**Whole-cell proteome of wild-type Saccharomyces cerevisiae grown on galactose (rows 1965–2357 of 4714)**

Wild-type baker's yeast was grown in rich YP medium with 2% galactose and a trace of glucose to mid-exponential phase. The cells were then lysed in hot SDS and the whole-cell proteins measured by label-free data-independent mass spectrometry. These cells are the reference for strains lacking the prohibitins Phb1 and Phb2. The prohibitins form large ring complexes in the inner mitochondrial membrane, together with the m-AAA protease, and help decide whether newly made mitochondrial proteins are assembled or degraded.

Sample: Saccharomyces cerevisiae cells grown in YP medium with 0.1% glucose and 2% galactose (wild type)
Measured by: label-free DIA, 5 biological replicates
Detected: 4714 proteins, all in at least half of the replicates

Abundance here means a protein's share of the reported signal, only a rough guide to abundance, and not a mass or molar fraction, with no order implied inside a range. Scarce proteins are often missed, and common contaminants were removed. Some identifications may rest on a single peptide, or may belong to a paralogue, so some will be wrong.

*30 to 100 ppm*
ACB1 (Acyl-CoA-binding protein) [P31787]; ACP1 (Acyl carrier protein, mitochondrial) [P32463]; ACS1 (Acetyl-coenzyme A synthetase 1) [Q01574]; ADD66 (Proteasome assembly chaperone 2) [P36040]; ADH5 (Alcohol dehydrogenase 5) [P38113]; AGE2 (ADP-ribosylation factor GTPase-activating protein effector protein 2) [P40529]; AIM10 (Probable proline--tRNA ligase, mitochondrial) [P39965]; AIM19 (Altered inheritance of mitochondria protein 19, mitochondrial) [P40502]; AIM21 (Altered inheritance of mitochondria protein 21) [P40563]; AIM3 (Altered inheritance of mitochondria protein 3) [P38266]; AIM39 (Altered inheritance of mitochondria protein 39, mitochondrial) [Q08223]; AIM6 (Altered inheritance of mitochondria protein 6) [Q07716]; ALE1 (Lysophospholipid acyltransferase) [Q08548]; ALF1 (Tubulin-specific chaperone B) [P53904]; ALG11 (GDP-Man:Man(3)GlcNAc(2)-PP-Dol alpha-1,2-mannosyltransferase) [P53954]; APD1 (Actin patches distal protein 1) [P38281]; APL5 (AP-3 complex subunit delta) [Q08951]; APL6 (AP-3 complex subunit beta) [P46682]; APM4 (AP-2 complex subunit mu) [Q99186]; APS1 (AP-1 complex subunit sigma-1) [P35181]; ARA2 (D-arabinose 1-dehydrogenase) [Q04212]; ARE2 (Sterol O-acyltransferase 2) [P53629]; ARF2 (ADP-ribosylation factor 2) [P19146]; ARL3 (ADP-ribosylation factor-like protein 3) [Q02804].
ARP5 (Actin-related protein 5) [P53946]; ASG1 (Activator of stress genes 1) [P40467]; ASM4 (Nucleoporin ASM4) [Q05166]; AST1 (Protein AST1) [P35183]; AST2 (Protein AST2) [P39945]; ATG8 (Autophagy-related protein 8) [P38182]; ATM1 (Iron-sulfur clusters transporter ATM1, mitochondrial) [P40416]; ATO3 (Ammonia transport outward protein 3) [Q12359]; ATP10 (Mitochondrial ATPase complex subunit ATP10) [P18496]; ATP23 (Mitochondrial inner membrane protease ATP23) [P53722]; AVT4 (Vacuolar amino acid transporter 4) [P50944]; BCH2 (Protein BCH2) [P36122]; BCS1 (Mitochondrial chaperone BCS1) [P32839]; BDF1 (Bromodomain-containing factor 1) [P35817]; BET4 (Geranylgeranyl transferase type-2 subunit alpha) [Q00618]; BIO2 (Biotin synthase, mitochondrial) [P32451]; BNI1 (Protein BNI1) [P41832]; BOS1 (Protein transport protein BOS1) [P25385]; BPL1 (Biotin--protein ligase) [P48445]; BRE1 (E3 ubiquitin-protein ligase BRE1) [Q07457]; BUD23 (18S rRNA (guanine(1575)-N(7))-methyltransferase) [P25627]; BUD27 (Bud site selection protein 27) [P43573]; BZZ1 (Protein BZZ1) [P38822]; CAT5 (5-demethoxyubiquinone hydroxylase, mitochondrial) [P41735].
CAT8 (Regulatory protein CAT8) [P39113]; CCA1 (CCA tRNA nucleotidyltransferase, mitochondrial) [P21269]; CCP1 (Cytochrome c peroxidase, mitochondrial) [P00431]; CDC24 (Cell division control protein 24) [P11433]; CDC53 (Cell division control protein 53) [Q12018]; CDC55 (Protein phosphatase PP2A regulatory subunit B) [Q00362]; CDC9 (DNA ligase 1) [P04819]; CGI121 (EKC/KEOPS complex subunit CGI121) [Q03705]; CGR1 (rRNA-processing protein CGR1) [P53188]; CHD1 (Chromo domain-containing protein 1) [P32657]; CHZ1 (Histone H2A.Z-specific chaperone CHZ1) [P40019]; CMD1 (Calmodulin) [P06787]; COG8 (Conserved oligomeric Golgi complex subunit 8) [Q04632]; COQ9 (Ubiquinone biosynthesis protein COQ9, mitochondrial) [Q05779]; COY1 (Protein CASP) [P34237]; CSC1 (Calcium permeable stress-gated cation channel 1) [Q06538]; CTP1 (Tricarboxylate transport protein) [P38152]; CWH43 (Protein CWH43) [P25618]; DAM1 (DASH complex subunit DAM1) [P53267]; DAP1 (Damage response protein 1) [Q12091]; DBP7 (ATP-dependent RNA helicase DBP7) [P36120]; DCS2 (Inactive diphosphatase DCS2) [Q12123]; DCW1 (Mannan endo-1,6-alpha-mannosidase DCW1) [P36091]; DEP1 (Transcriptional regulatory protein DEP1) [P31385].
DFR1 (Dihydrofolate reductase) [P07807]; DIP2 (U3 small nucleolar RNA-associated protein 12) [Q12220]; DOP1 (Protein DOP1) [Q03921]; DOS2 (Protein DOS2) [P54858]; DPP1 (Diacylglycerol pyrophosphate phosphatase 1) [Q05521]; DSK2 (Ubiquitin domain-containing protein DSK2) [P48510]; DSN1 (Kinetochore-associated protein DSN1) [P40568]; DUG2 (Probable di- and tripeptidase DUG2) [P38149]; DUS3 (tRNA-dihydrouridine(47) synthase [NAD(P)(+)]) [Q06053]; EAF3 (Chromatin modification-related protein EAF3) [Q12432]; ECM14 (Inactive metallocarboxypeptidase ECM14) [P38836]; ECM25 (Protein ECM25) [P32525]; ECM29 (Proteasome component ECM29) [P38737]; EFM1 (Protein-lysine N-methyltransferase EFM1) [P38732]; EFM4 (Protein-lysine N-methyltransferase EFM4) [P40516]; ELP4 (Elongator complex protein 4) [Q02884]; EMA19 (Efficient mitochondria targeting-associated protein 19) [Q12155]; EMC10 (Endoplasmic reticulum membrane protein complex subunit 10) [Q12025]; ERD2 (ER lumen protein-retaining receptor) [P18414]; ERP3 (Protein ERP3) [Q12403]; ERV2 (FAD-linked sulfhydryl oxidase ERV2) [Q12284]; EXO84 (Exocyst complex component EXO84) [P38261]; FAP7 (Adenylate kinase isoenzyme 6 homolog FAP7) [Q12055]; FAT1 (Very long-chain fatty acid transport protein) [P38225].
FCF2 (rRNA-processing protein FCF2) [Q12035]; FCY2 (Purine-cytosine permease FCY2) [P17064]; FLC2 (Flavin carrier protein 2) [P39719]; FMN1 (Riboflavin kinase) [Q03778]; FMP25 (Protein FMP25, mitochondrial) [Q08023]; FPK1 (Flippase kinase 1) [P53739]; FTR1 (Plasma membrane iron permease) [P40088]; FUN30 (ATP-dependent helicase FUN30) [P31380]; FYV7 (rRNA-processing protein FYV7) [Q12247]; GAL11 (Mediator of RNA polymerase II transcription subunit 15) [P19659]; GAT1 (Transcriptional regulatory protein GAT1) [P43574]; GDE1 (Glycerophosphocholine phosphodiesterase GDE1) [Q02979]; GDH3 (NADP-specific glutamate dehydrogenase 2) [P39708]; GIM4 (Prefoldin subunit 2) [P40005]; GLE2 (mRNA export factor GLE2) [P40066]; GLO4 (Hydroxyacylglutathione hydrolase, mitochondrial) [Q12320]; GNT1 (Glucose N-acetyltransferase 1) [Q12096]; GPA1 (Guanine nucleotide-binding protein alpha-1 subunit) [P08539]; GPG1 (Heterotrimeric G protein gamma subunit GPG1) [P53130]; GPI17 (GPI transamidase component GPI17) [Q04080]; GPM2 (Phosphoglycerate mutase 2) [Q12008]; GRX5 (Monothiol glutaredoxin-5, mitochondrial) [Q02784]; GRX6 (Monothiol glutaredoxin-6) [Q12438]; GTS1 (Protein GTS1) [P40956].
GTT2 (Glutathione S-transferase 2) [Q12390]; GYP5 (GTPase-activating protein GYP5) [Q12344]; HBN1 (Putative nitroreductase HBN1) [Q96VH4]; HEH2 (Inner nuclear membrane protein HEH2) [Q03281]; HEL2 (E3 ubiquitin-protein ligase HEL2) [Q05580]; HEM13 (Oxygen-dependent coproporphyrinogen-III oxidase) [P11353]; HIS6 (1-(5-phosphoribosyl)-5-[(5-phosphoribosylamino)methylideneamino] imidazole-4-carboxamide isomerase) [P40545]; HLJ1 (Protein HLJ1) [P48353]; HOF1 (Cytokinesis protein 2) [Q05080]; HPM1 (Histidine protein methyltransferase 1) [P40481]; HPR1 (THO complex subunit HPR1) [P17629]; HSE1 (Class E vacuolar protein-sorting machinery protein HSE1) [P38753]; HSH155 (U2 snRNP component HSH155) [P49955]; HSL1 (Probable serine/threonine-protein kinase HSL1) [P34244]; HSL7 (Protein arginine N-methyltransferase HSL7) [P38274]; HSP31 (Glutathione-independent glyoxalase HSP31) [Q04432]; ICL2 (Mitochondrial 2-methylisocitrate lyase ICL2) [Q12031]; IES6 (Chromatin-remodeling complex subunit IES6) [P32617]; IKI1 (Elongator complex protein 5) [P38874]; IML2 (Inclusion body clearance protein IML2) [P47031]; IMO32 (Probable alcohol acetyltransferase) [P53219]; INA22 (Inner membrane assembly complex subunit 22) [P40576]; INM1 (Inositol monophosphatase 1) [P38710]; INO80 (Chromatin-remodeling ATPase INO80) [P53115].
ISC10 (Meiosis-specific protein ISC10) [P32645]; ISM1 (Isoleucine--tRNA ligase, mitochondrial) [P48526]; ISW2 (ISWI chromatin-remodeling complex ATPase ISW2) [Q08773]; JEN1 (Carboxylic acid transporter protein homolog) [P36035]; JIP5 (WD repeat-containing protein JIP5) [Q06214]; JSN1 (Protein JSN1) [P47135]; KAP120 (Importin beta-like protein KAP120) [Q02932]; KAP122 (Importin beta-like protein KAP122) [P32767]; KEL1 (Kelch repeat-containing protein 1) [P38853]; KEL3 (Kelch repeat-containing protein 3) [Q08979]; KIN1 (Serine/threonine protein kinase KIN1) [P13185]; KSP1 (Serine/threonine-protein kinase KSP1) [P38691]; KTI12 (Protein KTI12) [P34253]; KTR4 (Probable mannosyltransferase KTR4) [P38131]; KTR6 (Mannosyltransferase KTR6) [P54070]; LAC1 (Ceramide synthase LAC1) [P28496]; LAS17 (Proline-rich protein LAS17) [Q12446]; LCB3 (Dihydrosphingosine 1-phosphate phosphatase LCB3) [P47013]; LIP2 (Octanoyltransferase, mitochondrial) [Q06005]; LRP1 (Exosome complex protein LRP1) [P38801]; LSB5 (LAS seventeen-binding protein 5) [P25369]; LSM6 (LSM complex subunit LSM6) [Q06406]; LYP1 (Lysine-specific permease) [P32487]; MAD2 (Mitotic spindle checkpoint component MAD2) [P40958].
MAK11 (Protein MAK11) [P20484]; MAK3 (N-alpha-acetyltransferase 30) [Q03503]; MCM16 (Inner kinetochore subunit MCM16) [Q12262]; MCP2 (ABC1 family protein MCP2) [Q06567]; MCT1 (Malonyl CoA-acyl carrier protein transacylase, mitochondrial) [Q12283]; MDM20 (N-terminal acetyltransferase B complex subunit MDM20) [Q12387]; MET13 (Methylenetetrahydrofolate reductase 2) [P53128]; MET18 (DNA repair/transcription protein MET18/MMS19) [P40469]; MET2 (Homoserine O-acetyltransferase) [P08465]; MGR1 (Mitochondrial inner membrane i-AAA protease supercomplex subunit MGR1) [P25573]; MGR2 (Protein MGR2) [Q02889]; MGR3 (Mitochondrial inner membrane i-AAA protease supercomplex subunit MGR3) [Q04472]; MLF3 (Protein MLF3) [P32047]; MLP1 (Protein MLP1) [Q02455]; MMM1 (Maintenance of mitochondrial morphology protein 1) [P41800]; MOB1 (DBF2 kinase activator protein MOB1) [P40484]; MRH4 (ATP-dependent RNA helicase MRH4, mitochondrial) [P53166]; MRPL16 (Large ribosomal subunit protein uL16m) [P38064]; MRPL19 (Large ribosomal subunit protein uL11m) [P53875]; MRPL27 (Large ribosomal subunit protein mL41) [P36526]; MRPL9 (Large ribosomal subunit protein uL3m) [P31334]; MSC6 (Meiotic sister-chromatid recombination protein 6, mitochondrial) [Q08818]; MSM1 (Methionine--tRNA ligase, mitochondrial) [P22438]; MSN5 (Protein MSN5) [P52918].
MSS2 (Protein MSS2, mitochondrial) [P40990]; MST1 (Threonine--tRNA ligase, mitochondrial) [P07236]; MSW1 (Tryptophan--tRNA ligase, mitochondrial) [P04803]; MTF2 (Mitochondrial translation factor 2) [P10849]; MVP1 (Sorting nexin MVP1) [P40959]; NAB2 (Nuclear polyadenylated RNA-binding protein NAB2) [P32505]; NAM2 (Leucine--tRNA ligase, mitochondrial) [P11325]; NDE2 (External NADH-ubiquinone oxidoreductase 2, mitochondrial) [Q07500]; NGL1 (RNA exonuclease NGL1) [Q08213]; NGR1 (Negative growth regulatory protein NGR1) [P32831]; NNR1 (NAD(P)H-hydrate epimerase) [P40165]; NPR1 (Nitrogen permease reactivator protein) [P22211]; NRD1 (Protein NRD1) [P53617]; NRK1 (Nicotinamide riboside kinase) [P53915]; NUP157 (Nucleoporin NUP157) [P40064]; NUP170 (Nucleoporin NUP170) [P38181]; NUP188 (Nucleoporin NUP188) [P52593]; NUP84 (Nucleoporin NUP84) [P52891]; NUP85 (Nucleoporin NUP85) [P46673]; OCA1 (Putative tyrosine-protein phosphatase OCA1) [P50946]; ORC6 (Origin recognition complex subunit 6) [P38826]; ORM2 (Protein ORM2) [Q06144]; ORT1 (Mitochondrial ornithine transporter 1) [Q12375]; OSH2 (Oxysterol-binding protein homolog 2) [Q12451].
PAN3 (PAN2-PAN3 deadenylation complex subunit PAN3) [P36102]; PAP2 (Poly(A) RNA polymerase protein 2) [P53632]; PAR32 (Protein PAR32) [Q12515]; PBA1 (Proteasome chaperone 1) [Q05778]; PBN1 (Protein PBN1) [P25580]; PBP2 (PAB1-binding protein 2) [P38151]; PBY1 (Probable tubulin--tyrosine ligase PBY1) [P38254]; PDP3 (NuA3 HAT complex component PDP3) [Q06188]; PER33 (Pore and endoplasmic reticulum protein of 33 kDa) [Q12144]; PET100 (Protein PET100, mitochondrial) [P38958]; PET8 (Putative mitochondrial carrier protein PET8) [P38921]; PEX25 (Peroxisomal membrane protein PEX25) [Q02969]; PEX30 (Peroxisomal membrane protein PEX30) [Q06169]; PGA2 (Processing of GAS1 and ALP protein 2) [P53903]; PHO89 (Phosphate permease PHO89) [P38361]; PIH1 (Protein interacting with Hsp90 1) [P38768]; PMT6 (Dolichyl-phosphate-mannose--protein mannosyltransferase 6) [P42934]; PNG1 (Peptide-N(4)-(N-acetyl-beta-glucosaminyl)asparagine amidase) [Q02890]; POP2 (Poly(A) ribonuclease POP2) [P39008]; PPH22 (Serine/threonine-protein phosphatase PP2A-2 catalytic subunit) [P23595]; PPN1 (Endopolyphosphatase) [Q04119]; PPT1 (Serine/threonine-protein phosphatase T) [P53043]; PPZ1 (Serine/threonine-protein phosphatase PP-Z1) [P26570]; PRM15 (Phosphoribomutase) [Q03262].
PTC5 ([Pyruvate dehydrogenase [acetyl-transferring]]-phosphatase 1, mitochondrial) [Q12511]; PTK2 (Serine/threonine-protein kinase PTK2/STK2) [P47116]; PTM1 (Membrane protein PTM1) [P32857]; PUN1 (Protein PUN1) [Q06991]; PWP2 (Periodic tryptophan protein 2) [P25635]; PXP2 (Peroxisomal protein 2) [P47148]; PXR1 (Protein PXR1) [P53335]; RAD51 (DNA repair protein RAD51) [P25454]; RBL2 (Tubulin-specific chaperone A) [P48606]; RCM1 (25S rRNA (cytosine(2278)-C(5))-methyltransferase) [P53972]; RCR2 (Protein RCR2) [Q03446]; RDL2 (Thiosulfate sulfurtransferase RDL2, mitochondrial) [Q08742]; REG1 (Resistance to glucose repression protein 1) [Q00816]; RGR1 (Mediator of RNA polymerase II transcription subunit 14) [P19263]; RHB1 (GTP-binding protein RHB1) [P25378]; RIM11 (Serine/threonine-protein kinase RIM11/MSD1) [P38615]; RIX1 (Pre-rRNA-processing protein RIX1) [P38883]; RIX7 (Ribosome biogenesis ATPase RIX7) [Q07844]; RMR1 (Reduced meiotic recombination protein 1) [P53060]; ROY1 (Non-SCF-type F-box protein ROY1) [Q04847]; RPC19 (DNA-directed RNA polymerases I and III subunit RPAC2) [P28000]; RPE1 (Ribulose-phosphate 3-epimerase) [P46969]; RPL22B (Large ribosomal subunit protein eL22B) [P56628]; RPP1 (Ribonuclease P/MRP protein subunit RPP1) [P38786].
RPP1B (Large ribosomal subunit protein P1B) [P10622]; RRP17 (Ribosomal RNA-processing protein 17) [Q04031]; RRP42 (Exosome complex component RRP42) [Q12277]; RRP43 (Exosome complex component RRP43) [P25359]; RSC3 (Chromatin structure-remodeling complex protein RSC3) [Q06639]; RSN1 (Uncharacterized protein RSN1) [Q03516]; RTK1 (Probable serine/threonine-protein kinase RTK1) [Q12100]; RTT103 (Regulator of Ty1 transposition protein 103) [Q05543]; RUD3 (GRIP domain-containing protein RUD3) [Q12234]; RUP1 (UBA domain-containing protein RUP1) [Q12242]; SAC7 (GTPase-activating protein SAC7) [P17121]; SAM35 (Sorting assembly machinery 35 kDa subunit) [P14693]; SAP155 (SIT4-associating protein SAP155) [P43612]; SAS10 (Something about silencing protein 10) [Q12136]; SCD5 (Protein SCD5) [P34758]; SCH9 (Serine/threonine-protein kinase SCH9) [P11792]; SCJ1 (DnaJ-related protein SCJ1) [P25303]; SCO2 (Protein SCO2, mitochondrial) [P38072]; SCW10 (Probable family 17 glucosidase SCW10) [Q04951]; SDA1 (Protein SDA1) [P53313]; SDO1 (Ribosome maturation protein SDO1) [Q07953]; SEC72 (Translocation protein SEC72) [P39742]; SFI1 (Protein SFI1) [Q12369]; SGD1 (Suppressor of glycerol defect protein 1) [Q06132].
SIL1 (Nucleotide exchange factor SIL1) [Q08199]; SIS2 (Phosphopantothenoylcysteine decarboxylase subunit SIS2) [P36024]; SKG3 (Protein SKG3) [Q06315]; SKI2 (Antiviral helicase SKI2) [P35207]; SKI8 (Antiviral protein SKI8) [Q02793]; SKN7 (Transcription factor SKN7) [P38889]; SLD5 (DNA replication complex GINS protein SLD5) [Q03406]; SLX9 (Ribosome biogenesis protein SLX9) [P53251]; SLY41 (Uncharacterized transporter SLY41) [P22215]; SMC1 (Structural maintenance of chromosomes protein 1) [P32908]; SMC3 (Structural maintenance of chromosomes protein 3) [P47037]; SMF3 (Iron transporter SMF3) [Q12078]; SNX3 (Sorting nexin-3) [Q08826]; SNX4 (Sorting nexin-4) [P47057]; SPE4 (Spermine synthase SPE4) [Q12455]; SPO14 (Phospholipase D1) [P36126]; SRC1 (Inner nuclear membrane protein SRC1) [Q03707]; SRP101 (Signal recognition particle receptor subunit alpha homolog) [P32916]; SRP102 (Signal recognition particle receptor subunit beta) [P36057]; SSK2 (MAP kinase kinase kinase SSK2) [P53599]; SSM4 (ERAD-associated E3 ubiquitin-protein ligase DOA10) [P40318]; SSU72 (RNA polymerase II subunit A C-terminal domain phosphatase SSU72) [P53538]; STE12 (Protein STE12) [P13574]; STE2 (Pheromone alpha factor receptor) [D6VTK4].
STE20 (Serine/threonine-protein kinase STE20) [Q03497]; STF2 (ATPase-stabilizing factor 15 kDa protein) [P16965]; SUA5 (Threonylcarbamoyl-AMP synthase) [P32579]; SWS2 (Small ribosomal subunit protein uS13m) [P53937]; TAE1 (Alpha N-terminal protein methyltransferase 1) [P38340]; TAF3 (Transcription initiation factor TFIID subunit 3) [Q12297]; TAF6 (SAGA complex/transcription factor TFIID complex subunit TAF6) [P53040]; TAN1 (tRNA acetyltransferase TAN1) [P53072]; TAO3 (Cell morphogenesis protein PAG1) [P40468]; TAZ1 (Tafazzin) [Q06510]; TCB2 (Tricalbin-2) [P48231]; TCD1 (tRNA threonylcarbamoyladenosine dehydratase 1) [P38756]; TFG1 (Transcription initiation factor IIF subunit alpha) [P41895]; TFG2 (Transcription initiation factor IIF subunit beta) [P41896]; THI6 (Thiamine biosynthetic bifunctional enzyme) [P41835]; TIM21 (Mitochondrial import inner membrane translocase subunit TIM21) [P53220]; TIM22 (Mitochondrial import inner membrane translocase subunit TIM22) [Q12328]; TIM23 (Mitochondrial import inner membrane translocase subunit TIM23) [P32897]; TIM54 (Mitochondrial import inner membrane translocase subunit TIM54) [P47045]; TMA64 (Translation machinery-associated protein 64) [Q04600]; TOA1 (Transcription initiation factor IIA large subunit) [P32773]; TOA2 (Transcription initiation factor IIA subunit 2) [P32774]; TOM5 (Mitochondrial import receptor subunit TOM5) [P80967]; TOP1 (DNA topoisomerase 1) [P04786].
TOP2 (DNA topoisomerase 2) [P06786]; TOS7 (Uncharacterized membrane protein TOS7) [Q08157]; TRL1 (tRNA ligase) [P09880]; TRM3 (tRNA (guanosine(18)-2'-O)-methyltransferase) [Q07527]; TRM44 (tRNA (uracil-O(2)-)-methyltransferase) [Q02648]; TRS31 (Trafficking protein particle complex subunit 31) [Q03337]; TSR3 (18S rRNA aminocarboxypropyltransferase) [Q12094]; TVP38 (Golgi apparatus membrane protein TVP38) [P36164]; TY1A-H (Transposon Ty1-H Gag polyprotein) [P0C2I4]; TYW3 (tRNA wybutosine-synthesizing protein 3) [P53177]; UBA2 (Ubiquitin-activating enzyme E1-like) [P52488]; UBP12 (Ubiquitin carboxyl-terminal hydrolase 12) [P39538]; UBP14 (Ubiquitin carboxyl-terminal hydrolase 14) [P38237]; UGO1 (Mitochondrial fusion and transport protein UGO1) [Q03327]; URB2 (Nucleolar pre-ribosomal-associated protein 2) [P47108]; UTP11 (U3 small nucleolar RNA-associated protein 11) [P34247]; UTP20 (U3 small nucleolar RNA-associated protein 20) [P35194]; UTP25 (U3 small nucleolar RNA-associated protein 25) [P40498]; UTR4 (Enolase-phosphatase E1) [P32626]; VAC14 (Vacuole morphology and inheritance protein 14) [Q06708]; VAR1 (Small ribosomal subunit protein uS3m) [P02381]; VMA22 (Vacuolar ATPase assembly protein VMA22) [P38784]; VPS13 (Intermembrane lipid transfer protein VPS13) [Q07878]; VPS17 (Vacuolar protein sorting-associated protein 17) [P32913].
VPS27 (Vacuolar protein sorting-associated protein 27) [P40343]; VPS29 (Vacuolar protein sorting-associated protein 29) [P38759]; VPS35 (Vacuolar protein sorting-associated protein 35) [P34110]; VPS4 (Vacuolar protein sorting-associated protein 4) [P52917]; VPS5 (Vacuolar protein sorting-associated protein 5) [Q92331]; WHI4 (Protein WHI4) [Q07655]; WWM1 (WW domain-containing protein WWM1) [P43582]; YAP1802 (Clathrin coat assembly protein AP180B) [P53309]; YBL029C-A (UPF0768 protein YBL029C-A) [Q3E756]; YBR287W (Uncharacterized transporter YBR287W) [P38355]; YCR023C (Major facilitator superfamily domain-containing protein YCR023C) [P25351]; YCR090C (UPF0587 protein YCR090C) [P25654]; YDL073W (UPF0592 protein YDL073W) [Q07454]; YDL085C-A (SERF-like protein YDL085C-A) [Q3E7B7]; YDR061W (Uncharacterized ABC transporter ATP-binding protein YDR061W) [Q12298]; YGK1 (5'-deoxynucleotidase YGK1) [P53144]; YGL039W (Putative uncharacterized oxidoreductase YGL039W) [P53183]; YGL108C (Uncharacterized protein YGL108C) [P53139]; YGR026W (Uncharacterized membrane protein YGR026W) [P53217]; YGR250C (Uncharacterized RNA-binding protein YGR250C) [P53316]; YIP1 (Protein transport protein YIP1) [P53039]; YIR035C (Uncharacterized oxidoreductase YIR035C) [P40579]; YLR413W (Cell membrane protein YLR413W) [Q06689]; YMC2 (Carrier protein YMC2, mitochondrial) [P38087].
YMR124W (Uncharacterized protein YMR124W) [P39523]; YMR310C (Putative methyltransferase YMR310C) [Q04867]; YNL040W (Putative alanyl-tRNA editing protein alaX) [P53960]; YNL208W (Uncharacterized protein YNL208W) [P40159]; YOR020W-A (Uncharacterized protein YOR020W-A) [Q3E824]; YPR089W (Dilute domain-containing protein YPR089W) [O13585]; YPR098C (Uncharacterized mitochondrial outer membrane protein YPR098C) [Q06089]; YPS1 (Aspartic proteinase 3) [P32329]; YPT10 (GTP-binding protein YPT10) [P38146].